Title: Drosophila melanogaster DNA-directed RNA polymerases I and III subunit RPAC2 (Polr1D) [Q9VIZ0]

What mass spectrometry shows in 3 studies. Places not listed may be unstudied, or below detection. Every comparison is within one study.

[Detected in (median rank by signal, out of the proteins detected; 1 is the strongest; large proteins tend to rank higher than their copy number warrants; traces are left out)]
- S2R+ cells  no. 2700 of 4200 (1 study)

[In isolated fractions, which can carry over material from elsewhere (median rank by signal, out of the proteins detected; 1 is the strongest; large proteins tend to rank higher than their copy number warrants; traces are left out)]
- embryo, nucleus  no. 810 of 3600 (1 study)

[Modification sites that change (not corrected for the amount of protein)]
- K102 SUMOylation (diGly remnant on lysine) (Q9VIZ0): 6xHis-SUMO-TR pull-down vs wild-type control pull-down, in ovaries of adult Drosophila melanogaster, Ni-affinity purified and K-GG enriched: quantified only in His-SUMO (n=3)